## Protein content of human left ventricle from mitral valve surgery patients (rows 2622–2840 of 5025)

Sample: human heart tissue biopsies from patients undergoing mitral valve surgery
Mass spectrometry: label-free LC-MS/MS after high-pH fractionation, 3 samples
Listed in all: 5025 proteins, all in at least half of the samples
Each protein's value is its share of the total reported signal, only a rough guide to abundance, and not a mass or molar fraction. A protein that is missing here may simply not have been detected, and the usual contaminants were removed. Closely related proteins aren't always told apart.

| Gene | Name | Abundance (ppm) |
| --- | --- | --- |
| RPA2 | Replication protein A 32 kDa subunit | 13 |
| PALM | Paralemmin-1 | 13 |
| NCKAP1 | Nck-associated protein 1 | 13 |
| DCUN1D1 | DCN1-like protein 1 | 13 |
| SEC24B | Protein transport protein Sec24B | 13 |
| RANBP3 | Ran-binding protein 3 | 13 |
| COMMD3 | COMM domain-containing protein 3 | 13 |
| ABCF3 | ATP-binding cassette sub-family F member 3 | 13 |
| ARHGEF7 | Rho guanine nucleotide exchange factor 7 | 13 |
| IGFALS | Insulin-like growth factor-binding protein complex acid labile subunit | 13 |
| PPM1B | Protein phosphatase 1B | 13 |
| PPP2R5D | Serine/threonine-protein phosphatase 2A 56 kDa regulatory subunit delta isoform | 13 |
| RTN3 | Reticulon-3 | 13 |
| LRRC39 | leucine rich repeat containing 39 | 13 |
| LRRC57 | Leucine-rich repeat-containing protein 57 | 13 |
| SCPEP1 | Retinoid-inducible serine carboxypeptidase | 13 |
| RAB3GAP2 | Rab3 GTPase-activating protein non-catalytic subunit | 12 |
| GADD45GIP1 | Large ribosomal subunit protein mL64 | 12 |
| LRRC40 | Leucine-rich repeat-containing protein 40 | 12 |
| FKBP15 | FK506-binding protein 15 | 12 |
| COQ10B | Coenzyme Q-binding protein COQ10 homolog B, mitochondrial | 12 |
| QNG1 | Queuosine 5'-phosphate N-glycosylase/hydrolase | 12 |
| COTL1 | Coactosin-like protein | 12 |
| YME1L1 | ATP-dependent zinc metalloprotease YME1L1 | 12 |
| CELF2 | CUGBP, Elav-like family member 2 | 12 |
| ANP32E | Acidic leucine-rich nuclear phosphoprotein 32 family member E | 12 |
| DNLZ | DNL-type zinc finger protein | 12 |
| MTOR | Serine/threonine-protein kinase mTOR | 12 |
| RAP1B | Ras-related protein Rap-1b | 12 |
| ANKMY2 | Ankyrin repeat and MYND domain-containing protein 2 | 12 |
| RPA3 | Replication protein A 14 kDa subunit | 12 |
| KPNA6 | Importin subunit alpha-7 | 12 |
| CAB39L | Calcium-binding protein 39-like | 12 |
| HSBP1 | Heat shock factor-binding protein 1 | 12 |
| CPA3 | Mast cell carboxypeptidase A | 12 |
| CD47 | Leukocyte surface antigen CD47 | 12 |
| RAD50 | DNA repair protein RAD50 | 12 |
| PCNA | Proliferating cell nuclear antigen | 12 |
| SNRPA | U1 small nuclear ribonucleoprotein A | 12 |
| SLC25A42 | Mitochondrial coenzyme A transporter SLC25A42 | 12 |
| MRPS21 | Small ribosomal subunit protein bS21m | 12 |
| GABARAPL2 | Gamma-aminobutyric acid receptor-associated protein-like 2 | 12 |
| SMC1A | Structural maintenance of chromosomes protein 1A | 12 |
| ACOX2 | Peroxisomal acyl-coenzyme A oxidase 2 | 12 |
| HMGCS2 | Hydroxymethylglutaryl-CoA synthase, mitochondrial | 12 |
| SNF8 | Vacuolar-sorting protein SNF8 | 12 |
| ATP8A2 | Phospholipid-transporting ATPase IB | 12 |
| VPS37A | Vacuolar protein sorting-associated protein 37A | 12 |
| SMCHD1 | Structural maintenance of chromosomes flexible hinge domain-containing protein 1 | 12 |
| SPARC | SPARC | 12 |
| MAPDA | N6-Methyl-AMP deaminase | 12 |
| SMAD5 | Mothers against decapentaplegic homolog 5 | 12 |
| HDGFL3 | Hepatoma-derived growth factor-related protein 3 | 12 |
| C1QC | Complement C1q subcomponent subunit C | 12 |
| AP1B1 | AP-1 complex subunit beta-1 | 12 |
| STING1 | Stimulator of interferon genes protein | 12 |
| MESD | LRP chaperone MESD | 12 |
| MAP1S | Microtubule-associated protein 1S | 12 |
| TINAGL1 | Tubulointerstitial nephritis antigen-like | 12 |
| S100A12 | Protein S100-A12 | 12 |
| SRRT | Serrate RNA effector molecule homolog | 12 |
| MAP1LC3B2/MAP1LC3B | Microtubule-associated protein 1 light chain 3 beta 2 | 12 |
| GUF1 | Translation factor GUF1, mitochondrial | 12 |
| POGLUT3 | Protein O-glucosyltransferase 3 | 12 |
| RILPL1 | RILP-like protein 1 | 12 |
| SH3GL1 | Endophilin-A2 | 12 |
| RAB23 | Ras-related protein Rab-23 | 12 |
| UBL5 | Ubiquitin-like protein 5 | 12 |
| NUDT21 | Cleavage and polyadenylation specificity factor subunit 5 | 12 |
| UROD | Uroporphyrinogen decarboxylase | 12 |
| NSUN2 | RNA cytosine C(5)-methyltransferase NSUN2 | 12 |
| CADPS | Calcium-dependent secretion activator 1 | 12 |
| SMAP | Small acidic protein | 12 |
| SMARCA2 | SWI/SNF-related matrix-associated actin-dependent regulator of chromatin subfamily A member 2 | 12 |
| FUNDC1 | FUN14 domain-containing protein 1 | 12 |
| THUMPD1 | THUMP domain-containing protein 1 | 12 |
| PHYKPL | 5-phosphohydroxy-L-lysine phospho-lyase | 12 |
| STARD10 | START domain-containing protein 10 | 12 |
| ENTPD1 | Ectonucleoside triphosphate diphosphohydrolase 1 | 12 |
| ASPN | Asporin | 12 |
| DPY30 | Protein dpy-30 homolog | 12 |
| SAFB | Scaffold attachment factor B1 | 12 |
| SNAP23 | Synaptosomal-associated protein 23 | 12 |
| MIEN1 | Migration and invasion enhancer 1 | 12 |
| STAT5A | Signal transducer and activator of transcription 5A | 12 |
| CCDC6 | Coiled-coil domain-containing protein 6 | 12 |
| FDPS | Farnesyl pyrophosphate synthase | 12 |
| TMEM245 | Transmembrane protein 245 | 12 |
| POLR2B | DNA-directed RNA polymerase II subunit RPB2 | 12 |
| TRNT1 | CCA tRNA nucleotidyltransferase 1, mitochondrial | 12 |
| FAM185A | Protein FAM185A | 12 |
| RPL36AL | Ribosomal protein eL42-like | 12 |
| ARF6 | ADP-ribosylation factor 6 | 12 |
| MRPS18C | Small ribosomal subunit protein bS18m | 12 |
| DLG1 | Disks large homolog 1 | 12 |
| SMARCC2 | SWI/SNF complex subunit SMARCC2 | 12 |
| FGF12 | Fibroblast growth factor 12 | 12 |
| CAMK2G | calcium/calmodulin-dependent protein kinase II gamma | 11 |
| MRPL30 | Large ribosomal subunit protein uL30m | 11 |
| CD14 | Monocyte differentiation antigen CD14 | 11 |
| TRIM72 | Tripartite motif-containing protein 72 | 11 |
| CC2D1A | Coiled-coil and C2 domain-containing protein 1A | 11 |
| XIRP2 | Xin actin-binding repeat-containing protein 2 | 11 |
| UFSP2 | Ufm1-specific protease 2 | 11 |
| SMIM12 | Small integral membrane protein 12 | 11 |
| SNX27 | Sorting nexin-27 | 11 |
| RBM14 | RNA-binding protein 14 | 11 |
| GFUS | GDP-L-fucose synthase | 11 |
| DDI2 | Protein DDI1 homolog 2 | 11 |
| ADCY5 | Adenylate cyclase type 5 | 11 |
| CTSH | Pro-cathepsin H | 11 |
| PPP1R14B | Protein phosphatase 1 regulatory subunit 14B | 11 |
| AC136616.2 |  | 11 |
| PISD | Phosphatidylserine decarboxylase proenzyme, mitochondrial | 11 |
| KLC4 | Kinesin light chain 4 | 11 |
| LSM5 | U6 snRNA-associated Sm-like protein LSm5 | 11 |
| PYGL | Glycogen phosphorylase, liver form | 11 |
| HMGN4 | High mobility group nucleosome-binding domain-containing protein 4 | 11 |
| MRAS | Ras-related protein M-Ras | 11 |
| C15orf52 | chromosome 15 open reading frame 52 | 11 |
| TAF15 | TATA-binding protein-associated factor 2N | 11 |
| THTPA | Thiamine-triphosphatase | 11 |
| SZRD1 | SUZ RNA-binding domain-containing | 11 |
| LSM4 | U6 snRNA-associated Sm-like protein LSm4 | 11 |
| TMT1B | Thiol S-methyltransferase TMT1B | 11 |
| PSMB8 | Proteasome subunit beta type-8 | 11 |
| DPP9 | Dipeptidyl peptidase 9 | 11 |
| RAB24 | Ras-related protein Rab-24 | 11 |
| TMOD3 | Tropomodulin-3 | 11 |
| CPSF6 | Cleavage and polyadenylation specificity factor subunit 6 | 11 |
| STK39 | STE20/SPS1-related proline-alanine-rich protein kinase | 11 |
| ZFYVE19 | Abscission/NoCut checkpoint regulator | 11 |
| CMPK2 | UMP-CMP kinase 2, mitochondrial | 11 |
| ARIH2 | E3 ubiquitin-protein ligase ARIH2 | 11 |
| HTATSF1 | 17S U2 SnRNP complex component HTATSF1 | 11 |
| SNRPA1 | U2 small nuclear ribonucleoprotein A' | 11 |
| PRKCA | Protein kinase C alpha type | 11 |
| KIF1C | Kinesin-like protein KIF1C | 11 |
| PEX19 | Peroxisomal biogenesis factor 19 | 11 |
| TMED4 | Transmembrane emp24 domain-containing protein 4 | 11 |
| TMEM109 | Voltage-gated monoatomic cation channel TMEM109 | 11 |
| EXOC4 | Exocyst complex component 4 | 11 |
| MRPL48 | Large ribosomal subunit protein mL48 | 11 |
| PIK3R1 | Phosphatidylinositol 3-kinase regulatory subunit alpha | 11 |
| MYCBP | c-Myc-binding protein | 11 |
| ATXN2 | ataxin 2 | 11 |
| QRSL1 | Glutamyl-tRNA(Gln) amidotransferase subunit A, mitochondrial | 11 |
| CHTOP | Chromatin target of PRMT1 protein | 11 |
| ZMPSTE24 | CAAX prenyl protease 1 homolog | 11 |
| MAPK9 | Mitogen-activated protein kinase 9 | 11 |
| ACTL6A | Actin-like protein 6A | 11 |
| DCTPP1 | dCTP pyrophosphatase 1 | 11 |
| LNPK | Endoplasmic reticulum junction formation protein lunapark | 11 |
| VAC14 | Protein VAC14 homolog | 11 |
| LGMN | Legumain | 11 |
| ITGB4 | Integrin beta-4 | 11 |
| LYRM1 | LYR motif-containing protein 1 | 11 |
| HYI | hydroxypyruvate isomerase (putative) | 11 |
| RPRD1B | Regulation of nuclear pre-mRNA domain-containing protein 1B | 11 |
| SORBS3 | Vinexin | 11 |
| PTPN1 | Tyrosine-protein phosphatase non-receptor type 1 | 11 |
| GSK3A | Glycogen synthase kinase-3 alpha | 11 |
| SMC3 | Structural maintenance of chromosomes protein 3 | 11 |
| CEFIP | Cardiac-enriched FHL2-interacting protein | 11 |
| POLG | DNA polymerase subunit gamma-1 | 11 |
| LPIN1 | Phosphatidate phosphatase LPIN1 | 11 |
| POPDC2 | Popeye domain-containing protein 2 | 11 |
| CILP | Cartilage intermediate layer protein 1 | 11 |
| PRKD2 | Serine/threonine-protein kinase D2 | 11 |
| LDAF1 | Lipid droplet assembly factor 1 | 11 |
| SCRIB | Protein scribble homolog | 11 |
| ELANE | Neutrophil elastase | 11 |
| SEC16A | Protein transport protein Sec16A | 11 |
| FHOD3 | FH1/FH2 domain-containing protein 3 | 11 |
| PPP3CB | Serine/threonine-protein phosphatase 2B catalytic subunit beta isoform | 11 |
| PI4KA | Phosphatidylinositol 4-kinase alpha | 11 |
| MIA2 | Melanoma inhibitory activity protein 2 | 11 |
| SFXN4 | Sideroflexin-4 | 11 |
| PPP2R5E | Serine/threonine-protein phosphatase 2A 56 kDa regulatory subunit epsilon isoform | 11 |
| RHEB | GTP-binding protein Rheb | 10 |
| SNAP29 | Synaptosomal-associated protein 29 | 10 |
| UBL4A | Ubiquitin-like protein 4A | 10 |
| HECTD1 | E3 ubiquitin-protein ligase HECTD1 | 10 |
| NBEA | Neurobeachin | 10 |
| DRG1 | Developmentally-regulated GTP-binding protein 1 | 10 |
| CTPS1 | CTP synthase 1 | 10 |
| HMGN3 | high mobility group nucleosomal binding domain 3 | 10 |
| ACACB | Acetyl-CoA carboxylase 2 | 10 |
| PMVK | Phosphomevalonate kinase | 10 |
| MOCS2 | Molybdopterin synthase catalytic subunit | 10 |
| CEBPZOS | Protein CEBPZOS | 10 |
| ATP6V1F | V-type proton ATPase subunit F | 10 |
| NTMT1 | N-terminal Xaa-Pro-Lys N-methyltransferase 1 | 10 |
| ACIN1 | Apoptotic chromatin condensation inducer in the nucleus | 10 |
| MCC | Colorectal mutant cancer protein | 10 |
| GOLIM4 | Golgi integral membrane protein 4 | 10 |
| POLG2 | DNA polymerase subunit gamma-2 | 10 |
| JMJD7 | Bifunctional peptidase and (3S)-lysyl hydroxylase JMJD7 | 10 |
| MIB2 | E3 ubiquitin-protein ligase MIB2 | 10 |
| YBX1 | Y-box-binding protein 1 | 10 |
| CIAO3 | Cytosolic iron-sulfur assembly component 3 | 10 |
| RELA | Transcription factor p65 | 10 |
| TMA7 | Translation machinery-associated protein 7 | 10 |
| ITGA5 | Integrin alpha-5 | 10 |
| TBCEL | Tubulin-specific chaperone cofactor E-like protein | 10 |
| SNU13 | NHP2-like protein 1 | 10 |
| RNF103-CHMP3 | RNF103-CHMP3 readthrough | 10 |
| TATDN3 | Deoxyribonuclease TATDN3 | 10 |
| NRBP1 | Nuclear receptor-binding protein | 10 |
| MTUS1 | Microtubule-associated tumor suppressor 1 | 10 |
| MYG1 | MYG1 exonuclease | 10 |
| RAB3A | Ras-related protein Rab-3A | 10 |
| DHX30 | ATP-dependent RNA helicase DHX30 | 10 |
| GUK1 | Guanylate kinase | 10 |
| PMM2 | Phosphomannomutase 2 | 10 |
| ANO6 | Anoctamin-6 | 10 |
| TRIP4 | Activating signal cointegrator 1 | 10 |
| OGA | Protein O-GlcNAcase | 10 |
| ASL | Argininosuccinate lyase | 10 |